## DYNC1I2 Isoform of A0A1D5PGM1, Uncharacterized protein in Gallus gallus

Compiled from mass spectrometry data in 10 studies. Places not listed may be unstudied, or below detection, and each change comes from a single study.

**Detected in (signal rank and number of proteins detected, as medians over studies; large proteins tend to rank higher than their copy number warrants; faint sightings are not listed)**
brain — no. 480 of 6300 (1 study)
embryonic fibroblasts — no. 420 of 2300 (1 study)
skeletal muscle — no. 320 of 1000 (1 study)
midbrain — no. 1100 of 5800 (1 study)
liver — no. 930 of 3300 (2 studies, 410 to 1500)
DT40 cells — no. 1300 of 5100 (2 studies)
chondrogenic micromass culture — no. 1600 of 5900 (1 study)
breast muscle — no. 780 of 1300 (1 study)
bursa of Fabricius (Gallus gallus with Reticuloendotheliosis virus) — no. 2100 of 5600 (1 study)

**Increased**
day 6 vs day 1 of chondrogenic culture [chondrogenic micromass cultures from chicken embryonic limb bud chondroprogenitor cells]: 1.6× (n=3)

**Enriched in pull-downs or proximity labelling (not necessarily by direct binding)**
anti-GFP pull-down of PCM1-GFP vs IgG control pull-down [pull-downs of centriolar satellites from sucrose gradient fractions of chicken DT40 cells expressing PCM1-GFP]: 110× (n=5)
anti-GFP pull-down of PCM1-GFP vs IgG control pull-down, in STIL knockout cells [pull-downs of centriolar satellites from sucrose gradient fractions of chicken STIL knockout DT40 cells expressing PCM1-GFP]: quantified only in anti-GFP PCM1 (n=4)
anti-GFP pull-down of PCM1-GFP vs IgG control pull-down, in CEP152 knockout cells [pull-downs of centriolar satellites from sucrose gradient fractions of chicken CEP152 knockout DT40 cells expressing PCM1-GFP]: quantified only in anti-GFP PCM1 (n=3)